**Sus scrofa Clathrin coat assembly protein AP180 (SNAP91) [A0A286ZI77]**

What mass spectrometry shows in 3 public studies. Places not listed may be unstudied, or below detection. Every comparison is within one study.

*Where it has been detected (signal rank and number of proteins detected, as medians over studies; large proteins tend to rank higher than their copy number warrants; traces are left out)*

- cerebral cortex [#140 of 4600 (1 study)]
- caudate nucleus [#180 of 5100 (1 study)]
- pituitary gland [#1100 of 6400 (1 study)]
- oocytes [#840 of 1700 (1 study)]